== Heat-extracted surface proteins of Escherichia coli O157:H7 strain EDL933 (1 to 349 of 699) ==

EDL933 is the reference strain of Shiga toxin-producing Escherichia coli serotype O157:H7, a food-borne pathogen. Bacteria grown overnight in brain heart infusion broth were washed and heated briefly at 60°C to release loosely attached surface proteins. Cells were removed by filtration, and the released proteins were identified by mass spectrometry. The aim was to catalogue surface components that might let the bacterium bind milk fat globule membrane proteins.

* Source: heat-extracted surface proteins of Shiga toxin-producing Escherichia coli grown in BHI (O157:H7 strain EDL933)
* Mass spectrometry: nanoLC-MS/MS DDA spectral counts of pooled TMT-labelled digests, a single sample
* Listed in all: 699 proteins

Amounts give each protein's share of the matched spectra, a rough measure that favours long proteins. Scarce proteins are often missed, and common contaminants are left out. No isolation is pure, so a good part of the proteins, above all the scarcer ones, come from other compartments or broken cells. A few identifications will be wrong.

* fliC – Flagellin [Q7DBI0]: 5.7%
* ompA – Outer membrane protein A [A0A024L4C3]: 1.4%
* tsf – Elongation factor Ts [A0A3H9FL61]: 1.2%
* ECHG_00585 – Glutamine-binding periplasmic protein (GlnBP) [F4SLJ3]: 0.95%
* slyB – SlyB protein [A0A7I8Y4F2]: 0.93%
* hdeA – Acid stress chaperone HdeA [A0A1X3LD21]: 0.9%
* groL – 60 kDa chaperonin [A0A3Y1QZA3]: 0.79%
* fusA – Elongation factor G [A0A5P1Q2J6]: 0.78%
* lcl[2] – Outer membrane protein C precursor: 0.77%
* bamC – Outer membrane protein assembly factor BamC [A0A399VL82]: 0.76%
* gapA – Glyceraldehyde-3-phosphate dehydrogenase [A0A0H2YZI9]: 0.75%
* dnaK – Chaperone protein DnaK [A0A7B4KCG4]: 0.72%
* eno – Enolase [A0A6G6KVW9]: 0.71%
* malE – Maltodextrin-binding protein [A0A2Y0TBT9]: 0.71%
* lcl[3] – Phosphoglycerate kinase: 0.68%
* atpA – ATP synthase subunit alpha [A0A0B1MQ83]: 0.63%
* E2112_10240 – Glutamate decarboxylase [A0A4Y8A929]: 0.61%
* glpQ – Glycerophosphodiester phosphodiesterase [A0A070FG57]: 0.6%
* ECKG_00441 – Peroxiredoxin [A0A7U9AVC1]: 0.56%
* A0A0H2UL03 – Thiol:disulfide interchange protein: 0.55%
* lcl[14] – PTS system, glucose-specific IIA component: 0.52%
* EAX79_29040 – GTP-binding protein [A0A3W4K7I4]: 0.52%
* atpD – ATP synthase subunit beta [A0A163CXN4]: 0.51%
* degP – Periplasmic serine endoprotease DegP-like [C3TPR4]: 0.51%
* lcl[7] – ABC transporter, periplasmic spermidine putrescine-binding protein PotD: 0.49%
* cysK – Cysteine synthase [A0A029IPZ1]: 0.49%
* hns – DNA-binding protein [A0A5F1DVD8]: 0.47%
* ECP_3437 – Peptidyl-prolyl cis-trans isomerase [A0A454A8J3]: 0.46%
* ECs3833 – Periplasmic L-asparaginase II [C3SV20]: 0.46%
* tal – Transaldolase [A0A074I9L3]: 0.45%
* E3158_18540 – Arginine ABC transporter substrate-binding protein [A0A6M7H5F6]: 0.45%
* tcyJ – Cystine ABC transporter substrate-binding protein [A0A6M9WPE7]: 0.45%
* cysP – Thiosulfate-binding protein [A0A070UZA9]: 0.43%
* raiA – Ribosome-associated translation inhibitor RaiA [A0A6G4BPS2]: 0.42%
* mdh – Malate dehydrogenase [A0A3R1A451]: 0.42%
* EATG_03926 – Universal stress protein [A0A1X3K9N1]: 0.41%
* rplL – 50S ribosomal protein L7/L12 [A0A2I6LPF2]: 0.41%
* hupA – DNA-binding protein HU-alpha [A0A210G7C8]: 0.41%
* GJ11_00930 – Chaperone protein Skp [A0A193LMB8]: 0.41%
* osmY – Hyperosmotically inducible periplasmic protein [Q8XB46]: 0.4%
* sodB – Superoxide dismutase [A0A2S8JSC9]: 0.4%
* mglB – D-galactose-binding periplasmic protein [B7NCH9]: 0.4%
* btuB – Vitamin B12 transporter BtuB [A0A3K4WPH0]: 0.4%
* lpdA – Dihydrolipoyl dehydrogenase [A0A6C9SXV5]: 0.39%
* deoD – Purine nucleoside phosphorylase DeoD-type [M9HFG5]: 0.39%
* oppA – Oligopeptide ABC transporter substrate-binding protein OppA [A0A426PRQ7]: 0.38%
* bamA – Outer membrane protein assembly factor BamA [A0A3T9E4X1]: 0.38%
* rbsB_1 – D-ribose transporter subunit RbsB [A0A4C9BVH3]: 0.38%
* lpp – Major outer membrane lipoprotein Lpp [A0A7H5D8I1]: 0.38%
* clpB – Chaperone protein ClpB [F4TIW2]: 0.37%
* flu_1 – Adhesin [A0A0K3X297]: 0.37%
* ushA – Protein UshA [A0A080J8U0]: 0.37%
* htpG – Chaperone protein HtpG [A0A2J1BW82]: 0.36%
* ERFG_02192 – Aldehyde-alcohol dehydrogenase [E9XM72]: 0.36%
* sp: 0.35%
* pyk – Pyruvate kinase [E1J4G0]: 0.35%
* lcl[6] – Phosphoserine aminotransferase: 0.35%
* ydgH – Protein YdgH [P76177]: 0.34%
* lcl[5] – Protease VII (Omptin) precursor: 0.34%
* deoC – Deoxyribose-phosphate aldolase [A0A1Q9L2K1]: 0.34%
* ECLG_03768 – Molybdate ABC transporter, periplasmic molybdate-binding protein [A0A7U9BEV6]: 0.34%
* lcl[15] – LSU ribosomal protein L24p (L26e): 0.33%
* cspC – Cold shock-like protein [D3Y2X0]: 0.33%
* glyA – Serine hydroxymethyltransferase [D3QN42]: 0.32%
* ackA – Acetate kinase [A0A3A6SG42]: 0.32%
* eae – Attaching and effacing protein [A0A3J1YUM9]: 0.32%
* EAXG_05057 – Elongation factor Tu (EF-Tu) (P-43) [A0A1X3LA91]: 0.32%
* espP_3 – Serine protease EspP [A0A4D1KG00]: 0.31%
* rpmE – 50S ribosomal protein L31 [A0A1X3KA41]: 0.31%
* tkt – Transketolase [A0A6D0SJ33]: 0.3%
* ygiW – OB fold stress tolerance protein YgiW [A0A246P199]: 0.3%
* ivy – C-lysozyme inhibitor [A0A271QQA2]: 0.3%
* ECNG_04442 – Formate C-acetyltransferase [F4V0D4]: 0.29%
* acpP – Acyl carrier protein [A0A366YLD4]: 0.29%
* EAXG_03140 – Putative outer membrane protein [A0A1X3LCR3]: 0.29%
* lcl[4] – Aspartate aminotransferase: 0.29%
* dps – DNA protection during starvation protein [E1J5I6]: 0.29%
* D6X76_10810 – Amino acid ABC transporter substrate-binding protein [A0A3W2Y9Z8]: 0.28%
* ybaB – Nucleoid-associated protein YbaB [Q1RF64]: 0.28%
* ompX – Outer membrane protein X [A0A4S1UEN8]: 0.28%
* groS – 10 kDa chaperonin [F4NKE3]: 0.28%
* ECIG_03185 – Putative endoribonuclease L-PSP [F4T849]: 0.27%
* GJ11_05150 – Porin [A0A193LPU1]: 0.27%
* EAXG_00401 – Glucose-1-phosphatase (G1Pase) [A0A1X3LHT6]: 0.27%
* EC042_3482 – Putative organic solvent tolerance protein [D3GXT1]: 0.27%
* pstS – Phosphate-binding protein PstS [A0A3K0QIJ6]: 0.27%
* dsbC – Thiol:disulfide interchange protein [A0A7L5L2Z2]: 0.26%
* extdb[2] – DNA-binding protein HU-beta: 0.26%
* EAXG_01372 – 2-dehydro-3-deoxy-phosphogluconate aldolase [A0A1X3LK76]: 0.25%
* ppiD – Peptidylprolyl isomerase [A0A5C9APX5]: 0.25%
* yraM – Penicillin-binding protein activator LpoA [A0A023Z3Y5]: 0.25%
* lcl – Isoleucyl-tRNA synthetase: 0.25%
* lcl[16] – Pyruvate formate-lyase: 0.25%
* HMPREF1599_03322 – Thioredoxin [U9ZK11]: 0.25%
* ECP_4400 – Fumarate reductase flavoprotein subunit [A0A454AAU8]: 0.25%
* BFL24_03605 – Rare lipoprotein A [A0A7U5DLY6]: 0.25%
* rpmC – 50S ribosomal protein L29 [V0YFL6]: 0.25%
* lcl[11] – MltA-interacting protein MipA: 0.25%
* eco – Ecotin [A0A0K4JDU6]: 0.24%
* ECBD_1630 – 6-phosphogluconate dehydrogenase, decarboxylating [A0A140N7U4]: 0.24%
* rpsA – 30S ribosomal protein S1 [A0A7I8Y789]: 0.24%
* lcl[21] – hypothetical protein: 0.24%
* hemL – Glutamate-1-semialdehyde 2,1-aminomutase [A0A366YBF7]: 0.24%
* pal – Peptidoglycan-associated protein [A0A0K3W6E5]: 0.24%
* bamB – Outer membrane protein assembly factor BamB [A0A369FG97]: 0.23%
* DL637_17630 – DUF3313 domain-containing protein [A0A376Q3N1]: 0.23%
* CDC27_09860 – Lipoprotein [A0A3S6ZF22]: 0.23%
* EPS91_24515 – DUF1471 domain-containing protein [A0A4Q0FHR9]: 0.22%
* pspE – Thiosulfate sulfurtransferase PspE [A0A6D0JI41]: 0.22%
* icd – Isocitrate dehydrogenase [F4NHG1]: 0.22%
* ygbF – Tol-pal system protein YbgF [D7ZCG8]: 0.22%
* purA – Adenylosuccinate synthetase [A0A161QWB8]: 0.22%
* deoB – Phosphopentomutase [A0A1X3IGL3]: 0.21%
* HMPREF1595_01764 – Uridine phosphorylase [V0SM18]: 0.21%
* DNQ45_27140 – Nucleoside-specific channel-forming protein Tsx [A0A2W6PV85]: 0.21%
* GJ11_15480 – Histidine ABC transporter substrate-binding protein HisJ [A0A193LUQ4]: 0.21%
* AD17_2076 – SmpA / OmlA family protein [A0A069XNY9]: 0.21%
* ECKG_00771 – Outer membrane lipoprotein carrier protein LolA [A0A7U9AVW0]: 0.21%
* gltX – Glutamate--tRNA ligase [A0A0B5HLG4]: 0.2%
* dapD – 2,3,4,5-tetrahydropyridine-2,6-dicarboxylate N-succinyltransferase [A0A246NZI2]: 0.2%
* bamD – Outer membrane protein assembly factor BamD [A0A2A6Q306]: 0.2%
* rplF – 50S ribosomal protein L6 [A0A368IM23]: 0.2%
* ppiA – Peptidyl-prolyl cis-trans isomerase [A0A377LAN5]: 0.2%
* ECGG_02644 – 3-hydroxydecanoyl-(Acyl carrier protein) dehydratase [A0A7U8W7D5]: 0.2%
* stpA – DNA-binding protein [A0A271UEQ3]: 0.2%
* HMPREF1589_01435 – Glycosyl hydrolase family 3 protein [U9YFF1]: 0.2%
* lolB – Outer-membrane lipoprotein LolB [F4V180]: 0.2%
* acrA – Multidrug efflux RND transporter periplasmic adaptor subunit AcrA [A0A7Z2UDT0]: 0.2%
* DNX30_01930 – DUF945 domain-containing protein [A0A3R0MLE5]: 0.2%
* slp_1 – Slp family outer membrane lipoprotein [A0A0K3JM78]: 0.2%
* ECs2086 – Osmotically inducible protein [C3TA97]: 0.19%
* lptD – LPS-assembly protein LptD [C3SDV5]: 0.19%
* lcl[8] – mannose-specific adhesin FimH: 0.19%
* cpdB – 2',3'-cyclic-nucleotide 2'-phosphodiesterase/3'-nucleotidase [A0A3T3QLH8]: 0.19%
* tolB – Tol-Pal system protein TolB [A0A1V3VXM4]: 0.19%
* lcl[43] – Heat shock protein hslJ: 0.19%
* FWK02_35515 – Adenylate kinase [A0A5C9A7P7]: 0.18%
* dksA – RNA polymerase-binding transcription factor DksA [A0A5P0PUB5]: 0.18%
* mdoG – Glucans biosynthesis protein G [A0A776IB00]: 0.18%
* gpmM – 2,3-bisphosphoglycerate-independent phosphoglycerate mutase [A0A5C8YTV5]: 0.18%
* ECs4088 – Glyoxalase [C3SS47]: 0.18%
* rplJ – 50S ribosomal protein L10 [A0A3W3FJZ4]: 0.18%
* E2135_03970 – DUF2884 family protein [A0A5E9S917]: 0.18%
* Z0955 – Outer membrane protein [Q8X881]: 0.18%
* lcl[10] – SSU ribosomal protein S5p (S2e): 0.18%
* yraP – Outer membrane lipoprotein [A0A4C3PXL3]: 0.17%
* EATG_02645 – Inositol-1-monophosphatase [A0A1X3KKM3]: 0.17%
* E4K51_09385 – YjbH domain-containing protein [A0A7X1VS58]: 0.17%
* pckA – Phosphoenolpyruvate carboxykinase (ATP) [A0A070FBN0]: 0.17%
* hemC – Porphobilinogen deaminase [A0A0E1LIA7]: 0.17%
* tpiA – Triosephosphate isomerase [A0A3Z8FNC3]: 0.17%
* AJ318_19400 – Glutaredoxin [A0A3Q0P191]: 0.17%
* lcl[44] – hypothetical protein: 0.17%
* tpx – Thiol peroxidase [H4LBB9]: 0.17%
* ECs0948 – Putative enzyme [C3TGW8]: 0.17%
* bepA – Beta-barrel assembly-enhancing protease [A0A4C3FYN3]: 0.17%
* lamB – Maltoporin [D6IGX6]: 0.16%
* ptsH – Phosphocarrier protein Hpr [A0A376HZF3]: 0.16%
* fucO – Lactaldehyde reductase [D7Y8S5]: 0.16%
* JK368_02315 – Lipoprotein [A0A7U0RZ83]: 0.16%
* ECLG_00204 – Putative thiosulfate sulfurtransferase YnjE [A0A7U9BBM2]: 0.16%
* lcl[35] – Protein ydhR precursor: 0.16%
* D4023_27365 – TIGR00156 family protein [A0A085P3Q7]: 0.16%
* glpK – Glycerol kinase [U9XFY1]: 0.16%
* ybbN – Co-chaperone YbbN [A0A478GYP6]: 0.16%
* fabD – ACP S-malonyltransferase [A0A7U2W516]: 0.16%
* lcl[12] – LSU ribosomal protein L9p: 0.16%
* rplA – 50S ribosomal protein L1 [A0A786ZMQ2]: 0.16%
* ECMG_01349 – Phosphoheptose isomerase [A0A7U9B4S0]: 0.16%
* extdb – translation initiation factor IF-3: 0.15%
* ECNG_04809 – Cold shock protein [F4UZK8]: 0.15%
* metK – Methionine adenosyltransferase [A0A5C9AJJ8]: 0.15%
* hdhA – 7-alpha-hydroxysteroid dehydrogenase [A0A271QQR8]: 0.15%
* tlrC – Putative tellurium resistance protein C [Q9LAN8]: 0.15%
* EBP16_07265 – Flagellar hook protein FlgE [A0A3W4D5N3]: 0.15%
* rplQ – 50S ribosomal protein L17 [A0A6M0PEW2]: 0.15%
* rpsT – 30S ribosomal protein S20 [A0A2T1LPQ6]: 0.15%
* surA – Chaperone SurA [A0A2A6QA66]: 0.15%
* BON96_05815 – Fimbrial protein [A0A4Y8GY88]: 0.15%
* pgi – Glucose-6-phosphate isomerase [A0A4C9WKT1]: 0.14%
* nikA – Nickel ABC transporter, nickel/metallophore periplasmic binding protein [A0A3L5Q668]: 0.14%
* BXT93_12685 – Iron-sulfur cluster assembly scaffold protein IscU [A0A1V2GF16]: 0.14%
* dapA – 4-hydroxy-tetrahydrodipicolinate synthase [A0A7L6Y0B1]: 0.14%
* grpE – Protein GrpE [V0YB56]: 0.14%
* lpoB – Penicillin-binding protein activator LpoB [W8ZQR6]: 0.14%
* ECKG_04987 – Xaa-Pro dipeptidase (X-Pro dipeptidase) (Prolinedipeptidase) (Prolidase) (Imidodipeptidase) [A0A7U9ARM8]: 0.14%
* ECs2567 – High-affinity zinc uptake system protein ZnuA [C3T5T2]: 0.14%
* rpoC – DNA-directed RNA polymerase subunit beta' [B7MRB4]: 0.14%
* yggS – Pyridoxal phosphate homeostasis protein [A0A3S4KC62]: 0.14%
* rpoA – DNA-directed RNA polymerase subunit alpha [A0A4C4JKH4]: 0.14%
* A0A0H3JD81 – Soluble cytochrome b562: 0.13%
* rpiA – Ribose-5-phosphate isomerase A [Q0TDT9]: 0.13%
* rpoZ – DNA-directed RNA polymerase subunit omega [A0A1X3KA42]: 0.13%
* glgP_1 – Alpha-1,4 glucan phosphorylase [A0A4D2R7Z2]: 0.13%
* ERFG_04801 – Glutamine synthetase [E9XUP7]: 0.13%
* serS – Serine--tRNA ligase [A0A5E8HLC4]: 0.13%
* frr – Ribosome-recycling factor [A0A3S4NJU3]: 0.13%
* nlpD – Murein hydrolase activator NlpD [A0A2X1JA99]: 0.13%
* AB67_2679 – Long-chain fatty acid transport protein [A0A073HBR2]: 0.13%
* APX88_03770 – PhnA family protein [A0A792X3Q6]: 0.13%
* pgl – 6-phosphogluconolactonase [A0A2W6PA55]: 0.13%
* katG – Catalase-peroxidase [E9Z084]: 0.13%
* ECDG_01725 – Pyruvate kinase [D6IBG5]: 0.13%
* pnp – Polyribonucleotide nucleotidyltransferase [D7Y521]: 0.13%
* CR538_23330 – Lysine decarboxylase [A0A2I6FJR1]: 0.13%
* tig – Trigger factor [A0A1M2TW09]: 0.13%
* gpmA – 2,3-bisphosphoglycerate-dependent phosphoglycerate mutase [A0A0K4M2K3]: 0.13%
* EXM29_10285 – 30S ribosomal protein S8 [A0A4Q7GTJ6]: 0.13%
* rplC – 50S ribosomal protein L3 [A0A0K4VL53]: 0.13%
* ECMG_04604 – Phospholipase A(1) [A0A7U9FY43]: 0.13%
* ECs3923 – Outer membrane channel TolC [C3SUB7]: 0.13%
* yggE – Oxidative stress defense protein [A0A3E1W016]: 0.13%
* sodA – Superoxide dismutase [A0A2D0P0D6]: 0.13%
* ihfA – Integration host factor subunit alpha [A8A0Q4]: 0.12%
* rpoB – DNA-directed RNA polymerase subunit beta [A0A3A6TBE1]: 0.12%
* tbpA – Thiamine-binding periplasmic protein [A0A377CPD5]: 0.12%
* lcl[22] – LSU ribosomal protein L18p (L5e): 0.12%
* ECOG_03598 – 1-phosphofructokinase [A0A7U9G8Q3]: 0.12%
* gltA – Citrate synthase [Q8X9B0]: 0.12%
* SSJG_02502 – Maltose operon periplasmic protein (MalM) [F4NJX2]: 0.12%
* artJ – ABC transporter arginine-binding protein 1 [A0A085P478]: 0.12%
* trxB – Thioredoxin reductase [A0A080JA76]: 0.12%
* lcl[25] – putative secreted protein: 0.12%
* mdtE – Multidrug transporter subunit MdtE [A0A6C9BYI4]: 0.12%
* ECNG_01233 – Fumarate reductase iron-sulfur subunit [F4UXZ0]: 0.12%
* lcl[17] – Ferric uptake regulation protein FUR: 0.12%
* lcl[9] – Phosphoglucosamine mutase: 0.12%
* HMPREF9552_05110 – Universal stress family protein [D7XEI7]: 0.12%
* rcsF – Outer membrane lipoprotein RcsF [D3QWJ7]: 0.12%
* yiaD – Inner membrane lipoprotein yiaD [M9GVE7]: 0.12%
* ibpB – Small heat shock protein IbpB [A0A6C9HFT6]: 0.12%
* gadB – Glutamate decarboxylase [A0A0K4GKI0]: 0.12%
* aspS – Aspartate--tRNA ligase [A0A0B5HL41]: 0.12%
* aspA – Aspartate ammonia-lyase [A0A0V7X3S8]: 0.12%
* cybC – Soluble cytochrome b562 [A0A2A3VRV9]: 0.12%
* sp[2]: 0.12%
* RM34_10990 – F0F1 ATP synthase subunit gamma [A0A7U5MX18]: 0.12%
* dcrB – Periplasmic protein DcrB [A0A0K4GFX6]: 0.12%
* AM270_03715 – Superoxide dismutase [A0A0Q3B606]: 0.12%
* rplV – 50S ribosomal protein L22 [A0A2T1LEN1]: 0.11%
* rplK – 50S ribosomal protein L11 [A0A6L2GFR1]: 0.11%
* EAN77_13950 – Dimethylsulfoxide reductase subunit A [A0A3W5XZT5]: 0.11%
* tuf – Elongation factor Tu [A0A6D0UNK9]: 0.11%
* rpsF – 30S ribosomal protein S6 [A0A140NGG7]: 0.11%
* upp – Uracil phosphoribosyltransferase [C3T047]: 0.11%
* hemX – Uroporphyrinogen-III C-methyltransferase [A0A6D0R0F3]: 0.11%
* copA – Copper-exporting P-type ATPase CopA [A0A777WEH7]: 0.11%
* BK375_20215 – Pectinesterase [A0A0D8WGP7]: 0.11%
* ynfF – Oxidoreductase subunit [B7M9U1]: 0.11%
* deoA – Thymidine phosphorylase [B7UR10]: 0.1%
* asd – Aspartate-semialdehyde dehydrogenase [A0A7D4RKY6]: 0.1%
* GJ11_02695 – Uncharacterized protein [A0A193LMR7]: 0.1%
* ERS085366_02366 – Putative lipoprotein [A0A0K3T4P0]: 0.1%
* rpmA – 50S ribosomal protein L27 [A0A3T9KK04]: 0.1%
* HH460_002997 – DUF406 domain-containing protein [A0A781XBA3]: 0.1%
* gloC – Hydroxyacylglutathione hydrolase GloC [A0A330AAI6]: 0.1%
* lcl[29] – Translation initiation factor 1: 0.1%
* lcl[30] – putative outer membrane lipoprotein YfeY: 0.1%
* lcl[24] – LPS-assembly lipoprotein RlpB precursor (Rare lipoprotein B): 0.1%
* EVY14_22790 – Uncharacterized protein [A0A4V2BMS5]: 0.1%
* slyD – Peptidyl-prolyl cis-trans isomerase [A0A0K4G3F2]: 0.1%
* rpsJ – 30S ribosomal protein S10 [A0A077K5Q0]: 0.1%
* lcl[18] – LSU ribosomal protein L19p: 0.1%
* WP_001138117.1 – 30S ribosomal protein S19: 0.1%
* degQ – Periplasmic serine endoprotease DegP-like [A0A3U2IVP4]: 0.1%
* gshB – Glutathione synthetase [A0A4C4IGI0]: 0.1%
* rpsG – 30S ribosomal protein S7 [E1J1N8]: 0.1%
* ECNG_02973 – Putative lipoprotein [F4V7Q4]: 0.1%
* damX – Cell division protein DamX [A0A3R0NE37]: 0.1%
* fabF_2 – 3-oxoacyl-[acyl-carrier-protein] synthase 2 [A0A0K4AJJ4]: 0.1%
* yifE – UPF0438 protein YifE [A0A0K4QZI9]: 0.1%
* apt – Adenine phosphoribosyltransferase [A0A376LJ99]: 0.1%
* metQ – Lipoprotein [A0A2S8JR35]: 0.1%
* EAN77_06185 – Fructose-bisphosphate aldolase [A0A3W5XVL0]: 0.1%
* GKE65_26225 – Zinc ribbon-containing protein [A0A6C9QIE4]: 0.1%
* nfuA – Fe/S biogenesis protein NfuA [B7NMH9]: 0.1%
* dkgA – 2,5-didehydrogluconate reductase DkgA [A0A6H3MWB8]: 0.1%
* DNQ45_01245 – Aminopeptidase PepB [A0A2W6PHV2]: 0.094%
* tir – Secreted effector protein Tir [A0A3K9RFU0]: 0.094%
* sucD – Succinate--CoA ligase [A0A2D0P9U5]: 0.094%
* cysQ – 3'(2'),5'-bisphosphate nucleotidase CysQ [A0A0L6XXZ7]: 0.094%
* pspA – Phage shock protein A [A0A070SP47]: 0.094%
* pgm – Phosphoglucomutase [A0A0E1L8U0]: 0.094%
* BWI89_01590 – Histidine ABC transporter substrate-binding protein HisJ [A0A3S7CL53]: 0.094%
* GNZ05_14280 – Ancillary SecYEG translocon subunit [A0A6L6S7E6]: 0.094%
* pyrF – Orotidine 5'-phosphate decarboxylase [A0A5N3CY36]: 0.094%
* lcl[26] – Ferredoxin, 2Fe-2S: 0.094%
* pyrE – Orotate phosphoribosyltransferase [E9XSF4]: 0.094%
* pfkA – ATP-dependent 6-phosphofructokinase [D8A9Q3]: 0.094%
* AU473_12830 – Superoxide dismutase [A0A1I9X2G1]: 0.094%
* D3822_16285 – DUF2511 domain-containing protein [A0A3A6RW96]: 0.094%
* rpsB – 30S ribosomal protein S2 [A0A1X3ICA1]: 0.094%
* napA – Periplasmic nitrate reductase [A0A6G4BWA7]: 0.094%
* hycE – Hydrogenase large subunit [A0A6C9TKU4]: 0.094%
* metG – Methionine--tRNA ligase [A0A403D123]: 0.094%
* pdxK – Pyridoxine/pyridoxal/pyridoxamine kinase [A0A786KPT9]: 0.094%
* ECJG_04680 – Universal stress protein F [F4TEG6]: 0.094%
* nrdB – Ribonucleoside-diphosphate reductase [A0A0K4JHU9]: 0.094%
* DM962_26565 – Nif3-like dinuclear metal center protein [A0A3T8K1X1]: 0.094%
* yaeH – UPF0325 protein YaeH [B1IQH7]: 0.094%
* EPS70_03125 – Stringent starvation protein A [A0A7M3D646]: 0.094%
* rplM – 50S ribosomal protein L13 [D6IED7]: 0.094%
* kdsB – 3-deoxy-manno-octulosonate cytidylyltransferase [U9XXW3]: 0.094%
* lcl[23] – Inorganic pyrophosphatase: 0.094%
* tnaA – Tryptophanase [C3SLI8]: 0.094%
* A610_2009 – YkuD multi-domain protein [A0A222QLU3]: 0.094%
* rpmF – 50S ribosomal protein L32 [A0A6M0PJ07]: 0.094%
* gcvP – Glycine dehydrogenase (decarboxylating) [D3QQM5]: 0.094%
* lcl[19] – Pyridoxamine 5'-phosphate oxidase: 0.094%
* sp[3]: 0.094%
* sp[5]: 0.094%
* uspA – Universal stress protein [A0A6M7GX12]: 0.094%
* G2583_2639 – Uncharacterized protein [D3QJP1]: 0.094%
* rplY – 50S ribosomal protein L25 [A0A1X3KJV4]: 0.094%
* EA834_13645 – N-acetyltransferase [A0A5B3B7F1]: 0.085%
* rplP – 50S ribosomal protein L16 [A0A3S4NPI3]: 0.085%
* lcl[31] – Cold shock protein CspA: 0.085%
* lcl[32] – SSU ribosomal protein S14p (S29e), zinc-independent: 0.085%
* ECEG_04110 – Uncharacterized protein [D6JGR5]: 0.085%
* ECOG_02147 – HAD superfamily (Subfamily IIIB) phosphatase [A0A7U9GAC3]: 0.085%
* EO241_06825 – Purine nucleoside phosphoramidase [A0A4Q0E762]: 0.085%
* pyrH – Uridylate kinase [A0A3R1AGM6]: 0.085%
* rseA – Anti-sigma-E factor RseA [A0A3J2BVB0]: 0.085%
* yjbR_2 – MmcQ/YjbR family DNA-binding protein [A0A0C2B4R3]: 0.085%
* ECEG_02698 – UPF0337 protein YjbJ [D6J529]: 0.085%
* creA – Protein CreA [A0A3J2BS80]: 0.085%
* gsiB – Glutathione ABC transporter periplasmic binding protein [A0A478LB55]: 0.085%
* EAMG_01047 – Glycine betaine-binding periplasmic protein [A0A1X3I1D3]: 0.085%
* E5S56_07700 – DUF481 domain-containing protein [A0A6H3MRK0]: 0.085%
* ECOG_04456 – Hydrolase [A0A7U9BP66]: 0.085%
* lcl[27] – NADH-ubiquinone oxidoreductase chain E: 0.085%
* tyrS – Tyrosine--tRNA ligase [A0A5C8XMP2]: 0.085%
* G4V04_14210 – Sulfatase-like hydrolase/transferase [A0A6G4C3L9]: 0.085%
* ibpA – Heat shock chaperone [A0A7U9QC98]: 0.085%
* ECPG_04225 – Putative metalloprotease YggG [F4VIF1]: 0.085%
* yhiI – Putative membrane protein [Q8X5R7]: 0.085%
* mtnN – 5'-methylthioadenosine/S-adenosylhomocysteine nucleosidase [A0A3J1PE54]: 0.085%
* ECP_1063 – Anti-sigma-28 factor [A0A454A329]: 0.085%
* HMPREF1604_02775 – Uncharacterized protein [V0VWN1]: 0.085%
* SSJG_01123 – PQQ enzyme repeat protein [F4NG45]: 0.085%
* prs – Ribose-phosphate pyrophosphokinase [A0A6L4XG38]: 0.085%
* nfo – Probable endonuclease 4 [A0A140NA05]: 0.085%
* cutF – Copper homeostasis protein (Lipoprotein nlpE) [A0A0K3ZUX7]: 0.085%
* hchA – Protein/nucleic acid deglycase HchA [A0A070V1H5]: 0.085%
* lcl[13] – Dihydroorotase: 0.085%
* sucC – Succinate--CoA ligase [A0A5P0JCC8]: 0.085%
* ispG – 4-hydroxy-3-methylbut-2-en-1-yl diphosphate synthase (flavodoxin) [A0A792FKM7]: 0.076%
* msyB – Acidic protein MsyB [A0A0F3U9R9]: 0.076%
* citF – Citrate lyase alpha chain [A0A246P0W3]: 0.076%

Flagellin, the subunit of the flagellar filament that carries the H7 antigen, leads the list by a wide margin. Outer membrane proteins follow (OmpA, OmpC, BamA, BamC, Lpp, BtuB and the Antigen 43 adhesin), together with many periplasmic substrate-binding proteins for glutamine, maltodextrin, galactose, oligopeptides and thiosulfate. Abundant cytoplasmic proteins such as elongation factors, glycolytic enzymes and the DnaK and GroL chaperones are also prominent, so this mild heat extract includes some material from lysed cells and is not purely the cell surface.